## Danio rerio glb1, Beta-galactosidase [A0A8M2B6W2]

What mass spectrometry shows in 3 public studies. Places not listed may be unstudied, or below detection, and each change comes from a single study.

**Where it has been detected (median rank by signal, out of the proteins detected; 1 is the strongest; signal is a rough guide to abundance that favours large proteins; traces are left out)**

- gastrointestinal tract  no. 1100 of 1700 (1 study)
- embryo  no. 4000 of 7700 (1 study)
- PAC2 cells  no. 3800 of 6400 (1 study)

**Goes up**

- zebrafish PAC2 embryonic cell line cultured cells; day 28 (late stationary phase) vs day 4 (early exponential phase): 1.8-fold (n=3)